yrkC (Uncharacterized protein YrkC), Bacillus subtilis [P54430]

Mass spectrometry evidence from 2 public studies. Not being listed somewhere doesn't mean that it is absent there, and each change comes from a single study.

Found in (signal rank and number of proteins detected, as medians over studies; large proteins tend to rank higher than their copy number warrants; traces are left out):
* spores	#160 of 1300 (1 study)
* spores and germinating cells	#750 of 1500 (1 study)

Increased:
* spores of Bacillus subtilis strain PS533 | moderate high-pressure superdormant spores vs initial dormant spores | 1.6x (n=4)